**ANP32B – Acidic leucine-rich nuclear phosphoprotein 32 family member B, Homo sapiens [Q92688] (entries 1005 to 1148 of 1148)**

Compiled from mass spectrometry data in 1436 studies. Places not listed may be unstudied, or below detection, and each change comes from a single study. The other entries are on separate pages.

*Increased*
  5 uM brequinar (7 days) vs DMSO — human PaTu-8902 pancreatic cancer cells — 1.8-fold (n=3)
  signet ring carcinoma cells vs non-cancerous epithelial cells — laser-microdissected cells from formalin-fixed prostate tissue of a patient with signet ring cell carcinoma — 1.8-fold (n=3)
  10 µM TCBPA vs DMSO (8 days) — in vitro differentiated human SGBS adipocytes — 1.6-fold (n=4)
  7 days after wounding vs 1 day after wounding — full-thickness skin biopsies from leg wounds of healthy older adults — 1.4-fold (n=14)
  synovial sarcoma vs undifferentiated pleomorphic sarcoma — formalin-fixed paraffin-embedded soft tissue sarcoma tumours from patients — 1.6-fold (n=8)
  4 days vs 0 min of differentiation — human pluripotent stem cells differentiating into cerebral organoids — 2-fold (n=4)
  8 days vs 0 min of differentiation — human pluripotent stem cells differentiating into cerebral organoids — 2.8-fold (n=4)
  semantic dementia vs non-demented controls — laser-microdissected grey matter of temporal cortex from human post-mortem brain — 2-fold (n=22)

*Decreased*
  dBET6-resistant vs parental — human A1847 ovarian cancer cells — 2.2-fold (n=4)
  thalidomide-degrader-resistant vs parental — human A1847 ovarian cancer cells — 1.9-fold (n=4)
  neurons vs neural progenitor cells — cortical neurons differentiated from human induced pluripotent stem cells vs neural progenitor cells differentiated from human induced pluripotent stem cells — 3.3-fold (n=6)
  cortical organoids (IDMA medium) vs undifferentiated iPSCs — 10-week cortical organoids differentiated from human induced pluripotent stem cells vs human induced pluripotent stem cells (UCLiOO017-A-1 line) — 1.7-fold (n=3)
  cortical organoids (BrainPhys medium) vs undifferentiated iPSCs — 10-week cortical organoids differentiated from human induced pluripotent stem cells vs human induced pluripotent stem cells (UCLiOO017-A-1 line) — 1.6-fold (n=3)
  STM METTL3 inhibitor vs DMSO — cultured human cells — 1.4-fold (n=4)
  LIN28B siRNA vs non-targeting control siRNA — human Daoy medulloblastoma cells — 1.7-fold (n=3)
  120 days of differentiation vs undifferentiated stem cells — human neocortex-derived neuroepithelial stem cell cultures — 2.3-fold (n=2)
  WEHI-092 (10 µM, 6 h) vs DMSO — human DLD-1 colorectal cancer cells — 1.6-fold (n=5)
  WEHI-092 (6 h) vs DMSO — human DLD-1 colorectal adenocarcinoma cells — 1.6-fold (n=5)
  chronic heat stress 39 °C for 4 days vs 37 °C, wild type — human HEK293T cells — 1.7-fold (n=3)
  MARCHF6 knockout vs non-targeting control — human HEK293T cells — 1.4-fold (n=3)
  day 12 of HC3X differentiation vs day 0 undifferentiated — human induced pluripotent stem cells undergoing hepatogenic differentiation — 1.6-fold (n=4)
  narciclasine (24 h) vs DMSO — human HMC3 microglial cells — 2.1-fold (n=3)
  Torin2 (24 h) vs DMSO — human HMC3 microglial cells — 1.9-fold (n=3)
  ionizing radiation-induced senescence vs proliferating cells — human hTERT RPE-1 retinal pigment epithelial cells — 2.1-fold (n=4)
  MERS-CoV infection (24 h) vs mock — human Huh7 hepatoma cells — 1.4-fold (n=3)
  PHLDA1 silencing vs control shRNA — human IMR-32 neuroblastoma cells stably transduced with shRNA lentivirus — 2.2-fold (n=5)
  ATG12 knockout vs wild type — day-12 induced neurons derived from human H9 embryonic stem cells — 1.7-fold (n=3)
  day 60 vs day 5 of maturation, wild type — human iPSC-derived cardiomyocytes — 2.7-fold (n=3)
  day 60 vs day 5 of maturation, cTnC D65A mutant — human iPSC-derived cardiomyocytes — 2.2-fold (n=3)
  day 5 vs day 3 of doxycycline-induced NGN3 differentiation — human NGN3-inducible iPSC-derived neurons (NGN3m line) differentiated in culture — 2.4-fold (n=3)
  day 13 of differentiation vs day 0 iPSCs — human Ff-I01 iPSCs differentiated into hepatocyte-like cells in 2D culture — 2-fold (n=3)
  day 17 of differentiation vs day 0 iPSCs — human Ff-I01 iPSCs differentiated into hepatocyte-like cells in 2D culture — 5.4-fold (n=2)
  day 21 of differentiation vs day 0 iPSCs — human Ff-I01 iPSCs differentiated into hepatocyte-like cells in 2D culture — 3-fold (n=3)
  basal-out suspension culture vs Matrigel culture, both in differentiation medium for 6 days — human jejunal enteroids derived from adult stem cells — 2.8-fold (n=4)
  ATP6V1E1 knockdown vs non-targeting control — lysosomes isolated by Lyso-IP from human K562 CRISPRi cells (total lysosomal extract) — 1.9-fold (n=3)
  TGF-β1 (48 h) vs untreated — culture medium of human kidney PDGFRβ+ mesenchymal cells — 1.3-fold (n=3)
  TGF-β1 (72 h) vs untreated — culture medium of human kidney PDGFRβ+ mesenchymal cells — 1.6-fold (n=3)
  aortic valve stenosis vs mitral valve regurgitation — left ventricular myocardial tissue of human adults — 1.7-fold (n=17)
  day 15 of differentiation vs day 0, wild type — human LUHMES cells differentiated towards neurons in culture — 1.8-fold (n=3)
  M1 macrophages vs monocytes — monocyte-derived myeloid cells from healthy human blood donors vs monocytes from healthy human blood donors — 3.1-fold (n=3)
  M2 macrophages vs monocytes — monocyte-derived myeloid cells from healthy human blood donors vs monocytes from healthy human blood donors — 4.5-fold (n=3)
  TGF-β1 (10 days) vs untreated — human MCF10A cells — 1.4-fold (n=2)
  co-culture with neural progenitor cells vs spheroids alone — human MCF-7 breast cancer cells FACS-sorted from 3D spheroids — 1.3-fold (n=4)
  fixed for 24 h (1) vs fresh — single human MDA cells — 1.6-fold (n=19)
  palbociclib (7 days) vs DMSO, in serum-containing medium — human MDA-MB-231 breast cancer cells — 1.8-fold (n=2)
  palbociclib (7 days) vs DMSO, serum-free medium for the last 24 h — human MDA-MB-231 breast cancer cells — 1.6-fold (n=3)
  day 10 vs day 1 of differentiation, without IGF1 — primary human myotubes differentiated in culture from skeletal muscle myoblasts in serum-free medium — 2.7-fold (n=4)
  day 10 vs day 1 of differentiation, with IGF1 — primary human myotubes differentiated in culture from skeletal muscle myoblasts in serum-free medium — 2.2-fold (n=4)
  CREB knockdown vs control — human neuroblastoma cells — 2.3-fold (n=3)
  day 59 duct-like organoids vs day 13 pancreatic progenitors — pancreatic cells differentiated in vitro from human embryonic stem cell line HUES8 — 1.3-fold (n=3)
  PC3 prostate cancer cells vs benign RWPE-1 cells, both in MEM — human PC3 prostate cancer cells vs human RWPE-1 benign prostate epithelial cells — 3.8-fold (n=3)
  late-stage vs early-stage model — bioprinted 3D vascularized placenta barrier tissue models made from primary human trophoblasts and stroma cells — 1.7-fold (n=3)
  day 8 vs day 0 of neuronal induction, 2D culture — human ReNcell neural stem cells differentiated into neurons — 2-fold (n=2)
  day 18 vs day 0 of neuronal induction, 2D culture — human ReNcell neural stem cells differentiated into neurons — 2.3-fold (n=2)
  day 3 vs day 0 of neuronal induction, 3D culture — human ReNcell neural stem cells differentiated into neurons — 1.6-fold (n=2)
  day 8 vs day 0 of neuronal induction, 3D culture — human ReNcell neural stem cells differentiated into neurons — 2.8-fold (n=2)
  day 18 vs day 0 of neuronal induction, 3D culture — human ReNcell neural stem cells differentiated into neurons — 4.2-fold (n=2)
  retinoic acid in 10% FBS for 6 days vs undifferentiated — human SH-SY5Y neuroblastoma cells — 2.2-fold (n=3)
  retinoic acid then retinoic acid plus TPA in 10% FBS for 6 days vs undifferentiated — human SH-SY5Y neuroblastoma cells — 1.7-fold (n=3)
  differentiation for 10 days vs undifferentiated, wild type — human SH-SY5Y neuroblastoma cells — 1.5-fold (n=3)
  MZ1-resistant vs parental — human SUM159 breast cancer cells — 1.6-fold (n=4)
  oxaliplatin vs untreated, both with OGT knockdown — human SW620 colorectal cancer cells — 3-fold (n=3)
  day 90 vs day 60 — intact dorsal forebrain-enriched telencephalic organoids grown from human H9 embryonic stem cells — 1.4-fold (n=3)
  20 nm ammonium gold nanoparticles (15 µg/mL, 24 h) vs untreated — undifferentiated human THP-1 monocytic cells — 1.6-fold (n=3)
  DON plus prostratin vs untreated — human U1 promonocytic cells latently infected with HIV-1 — 1.7-fold (n=3)
  temozolomide for 10 days vs untreated — human U251 glioblastoma cells under continuous temozolomide treatment — 2.3-fold (n=5)
  U266 EVs vs MM.1s EVs — extracellular vesicles from human U266 multiple myeloma cells vs extracellular vesicles from human MM.1s multiple myeloma cells — 2.3-fold (n=3)

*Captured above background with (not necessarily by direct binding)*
  Nsp1 pull-down vs control pull-down — affinity purifications from human cells expressing SARS-CoV-2 Nsp1 — quantified only in Nsp1 (n=3)
  BirA*-METTL16 (N-terminal) pull-down vs NLS-BirA* — streptavidin BioID pull-downs from human HEK293 T-REx Flp-In cells — quantified only in METTL16 N-term (n=3)
  STG-p62 pull-down vs p62 knockout pull-down — GFP-Trap pull-downs from the membranous fraction of human Hap1 cells — 2.5-fold (n=3)
  RBM42-APEX2 pull-down vs parental control without APEX2, untreated — streptavidin pull-downs of biotinylated nuclear proteins from human HCT116 cells — quantified only in RBM42-APEX2 untreated (n=3)
  RBM42-APEX2 pull-down vs parental control without APEX2, both etoposide-treated — streptavidin pull-downs of biotinylated nuclear proteins from human HCT116 cells — quantified only in RBM42-APEX2 etoposide (n=3)
  alkyne probe ABP816 pull-down vs DMSO — streptavidin pull-downs of probe-labelled HEK293 cell lysate — quantified only in Probe ABP816 (n=3)
  TTC33-EGFP pull-down vs non-tagged control — anti-GFP pull-downs from human HEK293-derived cells — 7.4-fold (n=3)
  TurboID-NUDT5 vs TurboID-GFP — streptavidin pull-downs from human HEK293 Flp-In cells expressing doxycycline-induced TurboID-NUDT5, grown with adenosine and biotin vs streptavidin pull-downs from human HEK293 Flp-In cells expressing doxycycline-induced TurboID-GFP, grown with adenosine and biotin — 14-fold (n=3)
  H1.2 pull-down vs empty beads — Strep-Tactin pull-downs from human HEK293T cell lysate — 440-fold (n=3)
  H1.2 pull-down vs beads only — Strep-tag pull-downs from human HEK293T cell lysate with recombinant H1.2 bait vs Strep-tag pull-downs from human HEK293T cell lysate with no bait protein — 300-fold (n=3)
  FLAG-Nup50 (aa 1-120) pull-down vs empty vector — anti-FLAG pull-downs from human HEK293T cells — quantified only in FLAG-Nup50 1-120 (n=3)
  GFP-TRIB2 pull-down vs GFP alone — anti-GFP pull-downs from human HEK293T cells transiently expressing GFP-fusion proteins — quantified only in TRIB2 (n=3)
  induced MC089-FLAG pull-down vs empty vector pull-down — anti-FLAG pull-downs from human HEK293T cells — 280-fold (n=4)
  GFP-PP1-NIPP1 pull-down vs GFP alone — anti-GFP pull-downs from human HEK293T cells — quantified only in GFP-PP1-NIPP1 (n=3)
  APEX2-lamin A fusion vs free APEX2 — streptavidin pull-downs of biotinylated proteins from live human HEK293T cells expressing APEX2 constructs — 2.6-fold (n=4)
  3xFLAG-SidL-H571A pull-down vs 3xFLAG-GFP pull-down — anti-FLAG pull-downs from human HEK293T cells transfected with 3xFLAG-tagged constructs — quantified only in SidL-H571A bait (n=3)
  VPS72 antibody IP vs GFP antibody IP — native mononucleosome chromatin immunoprecipitates from human HEK293T cells — 9.3-fold (n=2)
  FLAG-GAPDH pull-down vs FLAG-GFP alone, both with conjugation-defective ISG15-AA — anti-FLAG pull-downs from human HEK293T cells co-expressing the ISG15 conjugation enzymes E1, E2 and E3 — 3.6-fold (n=3)
  MYB ChIP vs IgG ChIP, both DMSO-treated — ChIP pull-downs of crosslinked chromatin from human Jurkat cells — 2.4-fold (n=4)
  TRIM24 pull-down vs IgG — RIME pull-downs from human MCF-7 cells — quantified only in MCF-7 TRIM24 (n=4)
  anti-ER pull-down vs rabbit IgG, both Nutlin-treated — RIME pull-downs from human MCF7 cells — 2.1-fold (n=4)
  His6-Max pull-down vs His6-GFP control pull-down — His6-tagged bait pull-downs on m-IMAC columns from human MCF-7 cell lysate — 110-fold (n=3, technical repeats)
  TLR7 probe vs IgG control — streptavidin pull-downs of cell-surface proximity-labelled human MEL562 melanoma cells — 7.4-fold (n=3)
  surface biotinylation pull-down vs non-biotinylated control — KMT2A-rearranged B-cell precursor acute lymphoblastic leukemia patient-derived xenograft cells isolated from spleens of NSG mice — quantified only in Biotinylated (n=11)
  probe 2 vs Navtemadlin alone without probe — streptavidin-enriched proteins from human SJSA-1 cells photo-crosslinked with clickable probes — quantified only in Probe 2 (n=4)
  PARP1-GFP pull-down vs GFP alone, unirradiated — anti-GFP pull-downs from human U2OS (FRT) cells expressing GFP-tagged proteins — 4.2-fold (n=4)
  PARP1-GFP pull-down vs GFP alone, both UV-C irradiated — anti-GFP pull-downs from human U2OS (FRT) cells expressing GFP-tagged proteins — quantified only in PARP1, UV (n=4)
  FLAG-MRG15 wild type pull-down vs empty vector, no UV — anti-FLAG pull-downs from human U2OS cells overexpressing N-terminally FLAG-tagged constructs — 15-fold (n=2)
  FLAG-MRG15 wild type pull-down vs empty vector, 1 h after UV — anti-FLAG pull-downs from human U2OS cells overexpressing N-terminally FLAG-tagged constructs — 11-fold (n=2)

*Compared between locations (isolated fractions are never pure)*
  late vs early endosomes, infected without amphotericin B — Homo sapiens A549 cells — 1.9-fold lower (n=3)
  primary adipocytes vs stromal vascular fraction — Homo sapiens — 1.7-fold lower (n=7)
  anion exchange early peak vs protein extract — guanidine-HCl extracts of thoracic aortic aneurysm tissue from patients — 12-fold higher (n=3)
  anion exchange late peak vs early peak — guanidine-HCl extracts of thoracic aortic aneurysm tissue from patients — 6.3-fold lower (n=3)
  CAF secretome vs colorectal cancer cell secretome — Homo sapiens culture medium — 1.7-fold lower (n=9)
  nucleus vs cytosol, resting cells — Homo sapiens CD4+ T cells — 2.9-fold lower (n=3)
  membrane/organelle fraction vs cytosol, resting cells — Homo sapiens CD4+ T cells — 1.5-fold lower (n=3)
  cortical plate vs ventricular zone — microdissected layers of human developing neocortex — 3-fold lower (n=4, technical repeats)
  nucleus vs cytoplasm in mock-infected cells — Homo sapiens cultured cells — 2.7-fold lower (n=4)
  supermeres vs extracellular vesicle pellet, 2D culture — conditioned medium of human DiFi colorectal cancer cells — quantified only in Supermere 2D (n=3)
  supermeres vs extracellular vesicle pellet, 3D culture — conditioned medium of human DiFi colorectal cancer cells — 3.4-fold higher (n=3)
  fibroblasts vs iPSCs — Homo sapiens — 1.7-fold higher (n=3)
  foreskin fibroblasts vs H9 embryonic stem cells — Homo sapiens — 1.4-fold higher (n=3)
  foreskin fibroblasts vs HS980 embryonic stem cells — Homo sapiens — 1.4-fold higher (n=3)
  nuclear vs cytoplasmic fraction, mock-infected — Homo sapiens foreskin fibroblasts — 6.6-fold lower (n=3)
  nuclear fraction vs cytoplasmic fraction — Homo sapiens HEK293F cells — 3.5-fold lower (n=4)
  microsomes vs cell lysate — human HEK293T cells expressing cleavable epitope-tagged REEP5 — 1.7-fold lower (n=3)
  microsomes vs cell lysate — human HEK293T cells expressing cleavable epitope-tagged SEC61b — 1.7-fold lower (n=3)
  HT-29 cells vs iPSCs — Homo sapiens — 2.9-fold higher (n=3)
  HUVECs vs iPSCs — Homo sapiens — 3.6-fold higher (n=3)
  hiPS cells vs HEK293 cells, both carrying inducible KRAB-dCas9 — Homo sapiens — 2.5-fold lower (n=3)
  KURAMOCHI vs NIHOVCAR3 cells — Homo sapiens — 1.6-fold lower (n=6)
  CD44-negative GLAST-negative oligodendrocyte-like cells vs CD44-positive GLAST-positive astrocyte-like cells — sorted cells of the IDH1-mutant astrocytoma-derived line LGG275 after growth factor withdrawal — 1.9-fold higher (n=3)
  liver sinusoidal endothelial cells vs hepatocytes — Homo sapiens — 7-fold higher (n=3)
  MCF-7 vs HEK293 cells — Homo sapiens — 1.7-fold higher (n=3)
  MoVes vs small EVs — extracellular vesicles from human MDA-MB-231 breast cancer cells — 3.3-fold lower (n=3)
  nucleus vs whole cell input — human neural stem cells — 1.7-fold lower (n=4)
  nucleus vs cytosol — human neural stem cells — 1.8-fold lower (n=4)
  hSYN1::dTomato+ neurons vs SOX2::EGFP+ progenitors at day 40 — Homo sapiens — 1.6-fold lower (n=3)
  hSYN1::dTomato+ neurons vs SOX2::EGFP+ progenitors at day 60 — Homo sapiens — 1.4-fold lower (n=3)
  RKO cells vs iPSCs — Homo sapiens — 2.8-fold higher (n=3)
  SCC-25 cells vs HSC-6 cells — Homo sapiens — 4.7-fold higher (n=3)
  skull vs pelvis — Homo sapiens — 1.6-fold lower (n=15)
  skull vs vertebra — Homo sapiens — 2-fold lower (n=15)
  subacromial bursa vs supraspinatus tendon — Homo sapiens — 1.3-fold higher (n=7)
  small extracellular vesicles vs cell lysate — human SW480 colorectal cancer cells — quantified only in SW480 lysate (n=3)
  small membrane-bound remnants vs cell lysate — human SW480 colorectal cancer cells — 20-fold lower (n=3)
  small membrane-bound remnants vs cell lysate — human SW620 colorectal cancer cells — 22-fold lower (n=3)
  whole adipose tissue vs stromal vascular fraction — Homo sapiens — 2.1-fold lower (n=7)

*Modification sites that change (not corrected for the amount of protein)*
  K116 acetylation (Q92688): MS-275 (3 µM, 24 h) vs untreated — human HAP1 cells — 1.4-fold lower (n=3)
  T244 phosphorylation (Q92688): HBSS starvation (1 h) vs fed DMEM — human A549 cells — 1.7-fold higher (n=6)
  T244 phosphorylation (Q92688): USP7 inhibitor (4 h) vs untreated — human retinal pigment epithelial cells — 1.3-fold lower (n=2)
  T244 phosphorylation (Q92688): okadaic acid vs untreated — human retinal pigment epithelial cells — 1.4-fold lower (n=3)
  T244 phosphorylation (Q92688): DYRK1A(WT)-SFB overexpression vs parental — human RPE-1 retinal pigment epithelial cells — 1.4-fold lower (n=4)
  T244 phosphorylation (Q92688): kinase-dead DYRK1A(K188R)-SFB vs wild-type DYRK1A-SFB overexpression — human RPE-1 retinal pigment epithelial cells — 1.4-fold higher (n=4)
  T244 phosphorylation (Q92688): SCF (8 min) vs untreated — human skin-derived mast cells cultured from skin — 2.6-fold lower (n=3)
  T244 phosphorylation (Q92688): 4 days vs 0 min of differentiation — human pluripotent stem cells differentiating into cerebral organoids — 2.8-fold higher (n=4)
  T244 phosphorylation (Q92688): 8 days vs 0 min of differentiation — human pluripotent stem cells differentiating into cerebral organoids — 4.3-fold higher (n=4)